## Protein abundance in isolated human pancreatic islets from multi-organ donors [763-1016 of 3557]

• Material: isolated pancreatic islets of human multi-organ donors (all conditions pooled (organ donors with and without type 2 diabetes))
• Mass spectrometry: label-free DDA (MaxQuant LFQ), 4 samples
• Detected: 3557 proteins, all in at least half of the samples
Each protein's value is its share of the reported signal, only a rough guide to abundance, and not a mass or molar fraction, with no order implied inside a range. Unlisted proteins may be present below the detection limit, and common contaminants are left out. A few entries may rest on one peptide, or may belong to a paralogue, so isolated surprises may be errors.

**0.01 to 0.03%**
• ABHD10 Palmitoyl-protein thioesterase ABHD10, mitochondrial
• ADAR Double-stranded RNA-specific adenosine deaminase
• AFDN Afadin
• AHCYL1 S-adenosylhomocysteine hydrolase-like protein 1
• AKR1C1 Aldo-keto reductase family 1 member C1
• ALDH2 Aldehyde dehydrogenase, mitochondrial
• ALDH6A1 Methylmalonate-semialdehyde/malonate-semialdehyde dehydrogenase [acylating], mitochondrial
• AMPD2 AMP deaminase 2
• ANXA1 Annexin A1
• ANXA3 Annexin A3
• AP1G1 AP-1 complex subunit gamma-1
• AP2A2 AP-2 complex subunit alpha-2
• APMAP Adipocyte plasma membrane-associated protein
• APRT Adenine phosphoribosyltransferase
• ARF1/ARF3 ADP-ribosylation factor 1
• ARFGAP2 ADP-ribosylation factor GTPase-activating protein 2
• ARPC2 Actin-related protein 2/3 complex subunit 2
• ARPC4 Actin-related protein 2/3 complex subunit 4
• ASS1 Argininosuccinate synthase
• ATP1B1 Sodium/potassium-transporting ATPase subunit beta-1
• ATP5F1D ATP synthase F(1) complex subunit delta, mitochondrial
• ATP6V0A1 V-type proton ATPase 116 kDa subunit a 1
• ATP6V0D1 V-type proton ATPase subunit d 1
• ATP6V1E1 V-type proton ATPase subunit E 1
• ATXN2L Ataxin-2-like protein
• BAG6 Large proline-rich protein BAG6
• C11orf54 Ester hydrolase C11orf54
• C4BPA C4b-binding protein alpha chain
• C9 Complement component C9
• CAPNS1 Calpain small subunit 1
• CARS1 Cysteine--tRNA ligase, cytoplasmic
• CBX1 Chromobox protein homolog 1
• CD99 CD99 antigen
• CDC5L Cell division cycle 5-like protein
• CFL2 Cofilin-2
• CISD1 CDGSH iron-sulfur domain-containing protein 1
• CLINT1 Clathrin interactor 1
• CMBL Carboxymethylenebutenolidase homolog
• CNP 2',3'-cyclic-nucleotide 3'-phosphodiesterase
• COBLL1 Cordon-bleu protein-like 1
• COPE Coatomer subunit epsilon
• COX6C Cytochrome c oxidase subunit 6C
• CPD Carboxypeptidase D
• CPLX2 Complexin-2
• CPQ Carboxypeptidase Q
• CPSF6 Cleavage and polyadenylation specificity factor subunit 6
• CRELD2 Protein disulfide isomerase CRELD2
• CST3 Cystatin-C
• CYB5A Cytochrome b5
• DBNL Drebrin-like protein
• DDX5 Probable ATP-dependent RNA helicase DDX5
• DECR1 2,4-dienoyl-CoA reductase [(3E)-enoyl-CoA-producing], mitochondrial
• DEK Protein DEK
• DFFA DNA fragmentation factor subunit alpha
• DKC1 H/ACA ribonucleoprotein complex subunit DKC1
• DLST Dihydrolipoyllysine-residue succinyltransferase component of 2-oxoglutarate dehydrogenase complex, mitochondrial
• DNAJB1 DnaJ homolog subfamily B member 1
• DNAJB11 DnaJ homolog subfamily B member 11
• DNAJC3 DnaJ homolog subfamily C member 3
• DNAJC8 DnaJ homolog subfamily C member 8
• DNM2 Dynamin-2
• DNPEP Aspartyl aminopeptidase
• DYNC1I2 Cytoplasmic dynein 1 intermediate chain 2
• DYNC1LI2 Cytoplasmic dynein 1 light intermediate chain 2
• ECH1 Delta(3,5)-Delta(2,4)-dienoyl-CoA isomerase, mitochondrial
• EFHD2 EF-hand domain-containing protein D2
• EIF2S1 Eukaryotic translation initiation factor 2 subunit 1
• EIF2S3/EIF2S3B Eukaryotic translation initiation factor 2 subunit 3
• EIF4A1 Eukaryotic initiation factor 4A-I
• EIF5 Eukaryotic translation initiation factor 5
• EPB41L1 Band 4.1-like protein 1
• EPB41L2 Band 4.1-like protein 2
• EPCAM Epithelial cell adhesion molecule
• ERH Enhancer of rudimentary homolog
• ERICH5 Glutamate-rich protein 5
• ERO1A ERO1-like protein alpha
• ETFA Electron transfer flavoprotein subunit alpha, mitochondrial
• ETFB Electron transfer flavoprotein subunit beta
• FBL rRNA 2'-O-methyltransferase fibrillarin
• FBP1 Fructose-1,6-bisphosphatase 1
• FHL1 Four and a half LIM domains protein 1
• FKBP4 Peptidyl-prolyl cis-trans isomerase FKBP4
• GARS1 Glycine--tRNA ligase
• GBE1 1,4-alpha-glucan-branching enzyme
• GCN1 Stalled ribosome sensor GCN1
• GMPPA Mannose-1-phosphate guanylyltransferase regulatory subunit alpha
• GNAS Guanine nucleotide-binding protein G(s) subunit alpha isoforms XLas
• GOLGA5 Golgin subfamily A member 5
• GOLM2 Protein GOLM2
• GRN Progranulin
• GSPT1 Eukaryotic peptide chain release factor GTP-binding subunit ERF3A
• GSS Glutathione synthetase
• GSTM2 Glutathione S-transferase Mu 2
• GYG1 Glycogenin-1
• H1-10 Histone H1.10
• H2AZ2/H2AZ1 Histone H2A.V
• HEXB Beta-hexosaminidase subunit beta
• HINT2 Adenosine 5'-monophosphoramidase HINT2
• HMGN4 High mobility group nucleosome-binding domain-containing protein 4
• HNRNPDL Heterogeneous nuclear ribonucleoprotein D-like
• HNRNPH2 Heterogeneous nuclear ribonucleoprotein H2
• HNRNPUL1 Heterogeneous nuclear ribonucleoprotein U-like protein 1
• HPRT1 Hypoxanthine-guanine phosphoribosyltransferase
• HSDL2 Hydroxysteroid dehydrogenase-like protein 2
• HSPB6 Heat shock protein beta-6
• IDH3A Isocitrate dehydrogenase [NAD] subunit alpha, mitochondrial
• IGFBP2 Insulin-like growth factor-binding protein 2
• IGFBP3 Insulin-like growth factor-binding protein 3
• IMPA1 Inositol monophosphatase 1
• IPO5 Importin-5
• IQGAP2 Ras GTPase-activating-like protein IQGAP2
• ITIH4 Inter-alpha-trypsin inhibitor heavy chain H4
• JPT2 Jupiter microtubule associated homolog 2
• KHDRBS1 KH domain-containing, RNA-binding, signal transduction-associated protein 1
• KNG1 Kininogen-1
• LAD1 Ladinin-1
• LAP3 Cytosol aminopeptidase
• LARP1 La-related protein 1
• LARS1 Leucine--tRNA ligase, cytoplasmic
• LGALS2 Galectin-2
• LMNB1 Lamin-B1
• LMO7 LIM domain only protein 7
• LRPPRC Leucine-rich PPR motif-containing protein, mitochondrial
• MAN1A1 Mannosyl-oligosaccharide 1,2-alpha-mannosidase IA
• MAP1A Microtubule-associated protein 1A
• MAPK1 Mitogen-activated protein kinase 1
• MAPT Microtubule-associated protein tau
• MOGS Mannosyl-oligosaccharide glucosidase
• MT2A/MT1X/MT1G Metallothionein-2
• MTHFD1 C-1-tetrahydrofolate synthase, cytoplasmic
• MTPN Myotrophin
• MYH10 Myosin-10
• MYO1C Unconventional myosin-Ic
• MYO6 Unconventional myosin-VI
• NAP1L4 Nucleosome assembly protein 1-like 4
• NAXD ATP-dependent (S)-NAD(P)H-hydrate dehydratase
• NAXE NAD(P)H-hydrate epimerase
• NDUFV3 NADH dehydrogenase [ubiquinone] flavoprotein 3, mitochondrial
• NEBL Nebulette
• NHERF2 Na(+)/H(+) exchange regulatory cofactor NHE-RF2
• NIPSNAP3A Protein NipSnap homolog 3A
• NPC2 NPC intracellular cholesterol transporter 2
• NSFL1C NSFL1 cofactor p47
• NUTF2 Nuclear transport factor 2
• OCIAD1 OCIA domain-containing protein 1
• OXSR1 Serine/threonine-protein kinase OSR1
• PAFAH1B1 Platelet-activating factor acetylhydrolase IB subunit beta
• PAICS Bifunctional phosphoribosylaminoimidazole carboxylase/phosphoribosylaminoimidazole succinocarboxamide synthetase
• PAPSS2 Bifunctional 3'-phosphoadenosine 5'-phosphosulfate synthase 2
• PCK2 Phosphoenolpyruvate carboxykinase [GTP], mitochondrial
• PCMT1 Protein-L-isoaspartate(D-aspartate) O-methyltransferase
• PCNP PEST proteolytic signal-containing nuclear protein
• PDXDC1 Pyridoxal-dependent decarboxylase domain-containing protein 1
• PEA15 Astrocytic phosphoprotein PEA-15
• PFKP ATP-dependent 6-phosphofructokinase, platelet type
• PFN2 Profilin-2
• PGRMC1 Membrane-associated progesterone receptor component 1
• PHPT1 14 kDa phosphohistidine phosphatase
• PLG Plasminogen
• PNP Purine nucleoside phosphorylase
• PPL Periplakin
• PPP2CB Serine/threonine-protein phosphatase 2A catalytic subunit beta isoform
• PPT1 Palmitoyl-protein thioesterase 1
• PREP Prolyl endopeptidase
• PRMT1 Protein arginine N-methyltransferase 1
• PRPS1 Ribose-phosphate pyrophosphokinase 1
• PSAT1 Phosphoserine aminotransferase
• PSMA1 Proteasome subunit alpha type-1
• PSMA4 Proteasome subunit alpha type-4
• PSMB1 Proteasome subunit beta type-1
• PSMB5 Proteasome subunit beta type-5
• PSMB7 Proteasome subunit beta type-7
• PSMC3 26S proteasome regulatory subunit 6A
• PSMC4 26S proteasome regulatory subunit 6B
• PSMC5 26S proteasome regulatory subunit 8
• PSMC6 26S proteasome regulatory subunit 10B
• PSMD5 26S proteasome non-ATPase regulatory subunit 5
• PSMD6 26S proteasome non-ATPase regulatory subunit 6
• PTMA Prothymosin alpha
• PTMS Parathymosin
• PTPA Serine/threonine-protein phosphatase 2A activator
• PURA Transcriptional activator protein Pur-alpha
• PYM1 Partner of Y14 and mago
• QARS1 Glutamine--tRNA ligase
• RAB10 Ras-related protein Rab-10
• RAB11FIP1 Rab11 family-interacting protein 1
• RANBP2 E3 SUMO-protein ligase RanBP2
• RANBP3 Ran-binding protein 3
• RBM14 RNA-binding protein 14
• RDX Radixin
• REEP5 Receptor expression-enhancing protein 5
• RPL21 Large ribosomal subunit protein eL21
• RPL22 Large ribosomal subunit protein eL22
• RPL28 Large ribosomal subunit protein eL28
• RPL34 Large ribosomal subunit protein eL34
• RPL36AL Ribosomal protein eL42-like
• RPL38 Large ribosomal subunit protein eL38
• RPS27 Small ribosomal subunit protein eS27
• RTN3 Reticulon-3
• RTRAF RNA transcription, translation and transport factor protein
• SAA4 Serum amyloid A-4 protein
• SCAMP1 Secretory carrier-associated membrane protein 1
• SCFD1 Sec1 family domain-containing protein 1
• SCP2 Sterol carrier protein 2
• SDHA Succinate dehydrogenase [ubiquinone] flavoprotein subunit, mitochondrial
• SEC13 Protein SEC13 homolog
• SEC22B Vesicle-trafficking protein SEC22b
• SEC24C Protein transport protein Sec24C
• SEC24D Protein transport protein Sec24D
• SEPTIN11 Septin-11
• SEPTIN2 Septin-2
• SEPTIN7 Septin-7
• SEPTIN9 Septin-9
• SERPINC1 Antithrombin-III
• SF3B3 Splicing factor 3B subunit 3
• SFN 14-3-3 protein sigma
• SLC25A4 ADP/ATP translocase 1
• SLC38A10 Solute carrier family 38 member 10
• SNRPA1 U2 small nuclear ribonucleoprotein A'
• SORD Sorbitol dehydrogenase
• SQSTM1 Sequestosome-1
• SRP68 Signal recognition particle subunit SRP68
• SRPRA Signal recognition particle receptor subunit alpha
• SRSF1 Serine/arginine-rich splicing factor 1
• SSR1 Translocon-associated protein subunit alpha
• STIM1 Stromal interaction molecule 1
• STRAP Serine-threonine kinase receptor-associated protein
• STX12 Syntaxin-12
• STXBP1 Syntaxin-binding protein 1
• SUCLG2 Succinate--CoA ligase [GDP-forming] subunit beta, mitochondrial
• SUMF2 Inactive C-alpha-formylglycine-generating enzyme 2
• SURF4 Surfeit locus protein 4
• SYCN Syncollin
• TERF2IP Telomeric repeat-binding factor 2-interacting protein 1
• TFF3 Trefoil factor 3
• TICAM2/TMED7 TIR domain-containing adapter molecule 2
• TIMM44 Mitochondrial import inner membrane translocase subunit TIM44
• TKFC Triokinase/FMN cyclase
• TMED4 Transmembrane emp24 domain-containing protein 4
• TMT1A Thiol S-methyltransferase TMT1A
• TNPO1 Transportin-1
• TOLLIP Toll-interacting protein
• TRIP11 Thyroid receptor-interacting protein 11
• UBE2I SUMO-conjugating enzyme UBC9
• UBQLN1 Ubiquilin-1
• UPF1 Regulator of nonsense transcripts 1
• UQCRC1 Cytochrome b-c1 complex subunit 1, mitochondrial
• UQCRC2 Cytochrome b-c1 complex subunit 2, mitochondrial
• UQCRFS1/UQCRFS1P1 Cytochrome b-c1 complex subunit Rieske, mitochondrial
• VPS13C Intermembrane lipid transfer protein VPS13C
• VWA5A von Willebrand factor A domain-containing protein 5A
• WARS1 Tryptophan--tRNA ligase, cytoplasmic
• XPNPEP1 Xaa-Pro aminopeptidase 1
• ZYX Zyxin